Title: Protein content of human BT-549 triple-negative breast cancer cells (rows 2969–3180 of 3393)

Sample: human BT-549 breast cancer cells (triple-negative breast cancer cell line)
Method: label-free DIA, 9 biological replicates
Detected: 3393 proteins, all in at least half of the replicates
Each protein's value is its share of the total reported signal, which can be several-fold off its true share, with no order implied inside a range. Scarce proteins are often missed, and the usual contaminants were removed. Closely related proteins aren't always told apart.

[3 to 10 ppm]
AACS – Acetoacetyl-CoA synthetase
ABCC1 – Multidrug resistance-associated protein 1
ABCF3 – ATP-binding cassette sub-family F member 3
ABR – Active breakpoint cluster region-related protein
ACSF3 – Malonate--CoA ligase ACSF3, mitochondrial
ACSL5 – Long-chain-fatty-acid--CoA ligase 5
ACTR10 – Actin-related protein 10
ACY1 – Aminoacylase-1
ADD1 – Alpha-adducin
ADGRE5 – Adhesion G protein-coupled receptor E5
AGRN – Agrin
AGTPBP1 – Cytosolic carboxypeptidase 1
AKAP8L – A-kinase anchor protein 8-like
AKR1C2 – Aldo-keto reductase family 1 member C2
AKR1C3 – Aldo-keto reductase family 1 member C3
ALDH3A1 – Aldehyde dehydrogenase, dimeric NADP-preferring
ALOX15B – Polyunsaturated fatty acid lipoxygenase ALOX15B
ANKHD1 – Ankyrin repeat and KH domain-containing protein 1
ANKZF1 – tRNA endonuclease ANKZF1
APOOL – MICOS complex subunit MIC27
ARHGAP12 – Rho GTPase-activating protein 12
ARHGAP21 – Rho GTPase-activating protein 21
ARHGAP29 – Rho GTPase-activating protein 29
ARHGAP45 – Rho GTPase-activating protein 45
ARHGAP5 – Rho GTPase-activating protein 5
ARID1A – AT-rich interactive domain-containing protein 1A
AXL – Tyrosine-protein kinase receptor UFO
BAIAP2L1 – BAR/IMD domain-containing adapter protein 2-like 1
BCS1L – Mitochondrial chaperone BCS1
BIN3 – Bridging integrator 3
CA2 – Carbonic anhydrase 2
CASK – Peripheral plasma membrane protein CASK
CASP1 – Caspase-1
CBLL1 – E3 ubiquitin-protein ligase Hakai
CCDC93 – Coiled-coil domain-containing protein 93
CDK6 – Cyclin-dependent kinase 6
CDK9 – Cyclin-dependent kinase 9
CDS2 – Phosphatidate cytidylyltransferase 2
CEP250 – Centrosome-associated protein CEP250
CERT1 – Ceramide transfer protein
CES2 – Cocaine esterase
CGAS – Cyclic GMP-AMP synthase
CLGN – Calmegin
CNOT3 – CCR4-NOT transcription complex subunit 3
COG4 – Conserved oligomeric Golgi complex subunit 4
COQ9 – Ubiquinone biosynthesis protein COQ9, mitochondrial
CPSF1 – Cleavage and polyadenylation specificity factor subunit 1
CRYBG1 – Beta/gamma crystallin domain-containing protein 1
CRYZL1 – Quinone oxidoreductase-like protein 1
CTH – Cystathionine gamma-lyase
CTSA – Lysosomal protective protein
CUEDC2 – CUE domain-containing protein 2
CYBRD1 – Plasma membrane ascorbate-dependent reductase CYBRD1
DGKA – Diacylglycerol kinase alpha
DHRS7 – Dehydrogenase/reductase SDR family member 7
DMAP1 – DNA methyltransferase 1-associated protein 1
DNAJC21 – DnaJ homolog subfamily C member 21
DPP7 – Dipeptidyl peptidase 2
DSG3 – Desmoglein-3
EDC3 – Enhancer of mRNA-decapping protein 3
EEFSEC – Selenocysteine-specific elongation factor
EFL1 – Elongation factor-like GTPase 1
EIF2B3 – Translation initiation factor eIF2B subunit gamma
ELMO2 – Engulfment and cell motility protein 2
EPB41L1 – Band 4.1-like protein 1
EPHB2 – Ephrin type-B receptor 2
ERCC6L – DNA excision repair protein ERCC-6-like
EXD2 – Exonuclease 3'-5' domain-containing protein 2
EXOC5 – Exocyst complex component 5
EXOSC3 – Exosome complex component RRP40
F11R – Junctional adhesion molecule A
FAH – Fumarylacetoacetase
FAS – Tumor necrosis factor receptor superfamily member 6
FASTKD5 – FAST kinase domain-containing protein 5, mitochondrial
FBXO22 – F-box only protein 22
FCF1 – rRNA-processing protein FCF1 homolog
FDXR – NADPH:adrenodoxin oxidoreductase, mitochondrial
FERMT1 – Fermitin family homolog 1
FRG1 – Protein FRG1
GAK – Cyclin-G-associated kinase
GATAD2B – Transcriptional repressor p66-beta
GBP2 – Guanylate-binding protein 2
GCLC – Glutamate--cysteine ligase catalytic subunit
GGACT – Gamma-glutamylaminecyclotransferase
GLRX – Glutaredoxin-1
GRB10 – Growth factor receptor-bound protein 10
GSDME – Gasdermin-E
GSTM1 – Glutathione S-transferase Mu 1
GYS1 – Glycogen [starch] synthase, muscle
HGSNAT – Heparan-alpha-glucosaminide N-acetyltransferase
HMGA2 – High mobility group protein HMGI-C
HOMER3 – Homer protein homolog 3
IFIT5 – Interferon-induced protein with tetratricopeptide repeats 5
IL1RN – Interleukin-1 receptor antagonist protein
ISCU – Iron-sulfur cluster assembly enzyme ISCU
ISY1 – Pre-mRNA-splicing factor ISY1 homolog
ITGA2 – Integrin alpha-2
ITGA6 – Integrin alpha-6
KIAA1217 – Sickle tail protein homolog
KIAA1671 – Uncharacterized protein KIAA1671
KRI1 – Protein KRI1 homolog
KYAT3 – Kynurenine--oxoglutarate transaminase 3
LAMA5 – Laminin subunit alpha-5
LAMB2 – Laminin subunit beta-2
LAMC2 – Laminin subunit gamma-2
LRBA – Lipopolysaccharide-responsive and beige-like anchor protein
LSM12 – Protein LSM12
LSM14A – Protein LSM14 homolog A
MAP4K4 – Mitogen-activated protein kinase kinase kinase kinase 4
MARK2 – Serine/threonine-protein kinase MARK2
MELTF – Melanotransferrin
MIA2 – Melanoma inhibitory activity protein 2
MICAL2 – [F-actin]-monooxygenase MICAL2
MINDY3 – Ubiquitin carboxyl-terminal hydrolase MINDY-3
MORF4L1 – Mortality factor 4-like protein 1
MPI – Mannose-6-phosphate isomerase
MRPS14 – Small ribosomal subunit protein uS14m
MRPS25 – Small ribosomal subunit protein mS25
MVB12A – Multivesicular body subunit 12A
MYO18A – Unconventional myosin-XVIIIa
MYO1D – Unconventional myosin-Id
MYO1E – Unconventional myosin-Ie
MYO6 – Unconventional myosin-VI
NBN – Nibrin
NCBP3 – Nuclear cap-binding protein subunit 3
NDUFV3 – NADH dehydrogenase [ubiquinone] flavoprotein 3, mitochondrial
NFATC4 – Nuclear factor of activated T-cells, cytoplasmic 4
NFX1 – Transcriptional repressor NF-X1
NHERF2 – Na(+)/H(+) exchange regulatory cofactor NHE-RF2
NME7 – Nucleoside diphosphate kinase homolog 7
NOTCH2 – Neurogenic locus notch homolog protein 2
NRP1 – Neuropilin-1
NT5DC1 – 5'-nucleotidase domain-containing protein 1
NUBP1 – Cytosolic Fe-S cluster assembly factor NUBP1
NUDT19 – Acyl-coenzyme A diphosphatase NUDT19
OCIAD2 – OCIA domain-containing protein 2
OSBPL10 – Oxysterol-binding protein-related protein 10
OSBPL3 – Oxysterol-binding protein-related protein 3
OSBPL9 – Oxysterol-binding protein-related protein 9
OTUD4 – OTU domain-containing protein 4
PAPOLA – Poly(A) polymerase alpha
PCCA – Propionyl-CoA carboxylase alpha chain, mitochondrial
PEX11B – Peroxisomal membrane protein 11B
PHACTR4 – Phosphatase and actin regulator 4
PHYHD1 – Phytanoyl-CoA dioxygenase domain-containing protein 1
PI4K2A – Phosphatidylinositol 4-kinase type 2-alpha
PLEKHA5 – Pleckstrin homology domain-containing family A member 5
PNPLA6 – Patatin-like phospholipase domain-containing protein 6
POGZ – Pogo transposable element with ZNF domain
POP4 – Ribonuclease P protein subunit p29
PPID – Peptidyl-prolyl cis-trans isomerase D
PPIP5K2 – Inositol hexakisphosphate and diphosphoinositol-pentakisphosphate kinase 2
PPOX – Protoporphyrinogen oxidase
PPP1R12C – Protein phosphatase 1 regulatory subunit 12C
PPP4R2 – Serine/threonine-protein phosphatase 4 regulatory subunit 2
PPTC7 – Protein phosphatase PTC7 homolog
PRAG1 – Inactive tyrosine-protein kinase PRAG1
PRKAA1 – 5'-AMP-activated protein kinase catalytic subunit alpha-1
PRKCI – Protein kinase C iota type
PTGFRN – Prostaglandin F2 receptor negative regulator
PTPN14 – Tyrosine-protein phosphatase non-receptor type 14
PTRH2 – Peptidyl-tRNA hydrolase 2, mitochondrial
Q6ZSR9 – Uncharacterized protein FLJ45252
QSOX2 – Sulfhydryl oxidase 2
RAB27A – Ras-related protein Rab-27A
REPIN1 – DNA-binding protein REPIN1
RFX5 – DNA-binding protein RFX5
RNF213 – E3 ubiquitin-protein ligase RNF213
RPRD1A – Regulation of nuclear pre-mRNA domain-containing protein 1A
RPS6KA4 – Ribosomal protein S6 kinase alpha-4
RRP8 – Ribosomal RNA-processing protein 8
RSF1 – Remodeling and spacing factor 1
RTF1 – RNA polymerase-associated protein RTF1 homolog
SAMM50 – Sorting and assembly machinery component 50 homolog
SARG – Specifically androgen-regulated gene protein
SELENBP1 – Methanethiol oxidase
SEMA7A – Semaphorin-7A
SETD7 – Histone-lysine N-methyltransferase SETD7
SH3KBP1 – SH3 domain-containing kinase-binding protein 1
SLC25A12 – Electrogenic aspartate/glutamate antiporter SLC25A12, mitochondrial
SLC38A1 – Sodium-coupled neutral amino acid symporter 1
SMARCD2 – SWI/SNF-related matrix-associated actin-dependent regulator of chromatin subfamily D member 2
SNAPIN – SNARE-associated protein Snapin
SNUPN – Snurportin-1
SNX17 – Sorting nexin-17
SPAG5 – Sperm-associated antigen 5
SPECC1L – Cytospin-A
STAU2 – Double-stranded RNA-binding protein Staufen homolog 2
STK38 – Serine/threonine-protein kinase 38
SUN2 – SUN domain-containing protein 2
TACSTD2 – Tumor-associated calcium signal transducer 2
THBS2 – Thrombospondin-2
THYN1 – Thymocyte nuclear protein 1
TJAP1 – Tight junction-associated protein 1
TMEM192 – Transmembrane protein 192
TNFRSF10B – Tumor necrosis factor receptor superfamily member 10B
TPP1 – Tripeptidyl-peptidase 1
TRIM56 – E3 ubiquitin-protein ligase TRIM56
UBR7 – Putative E3 ubiquitin-protein ligase UBR7
UCKL1 – Uridine-cytidine kinase-like 1
UPP1 – Uridine phosphorylase 1
UTP3 – Something about silencing protein 10
VAMP8 – Vesicle-associated membrane protein 8
VAV2 – Guanine nucleotide exchange factor VAV2
VPS51 – Vacuolar protein sorting-associated protein 51 homolog
VWA8 – von Willebrand factor A domain-containing protein 8
WDR33 – pre-mRNA 3' end processing protein WDR33
XPNPEP3 – Xaa-Pro aminopeptidase 3
ZC3HC1 – Zinc finger C3HC-type protein 1
ZCCHC8 – Zinc finger CCHC domain-containing protein 8
ZMYM3 – Zinc finger MYM-type protein 3
ZNHIT2 – Zinc finger HIT domain-containing protein 2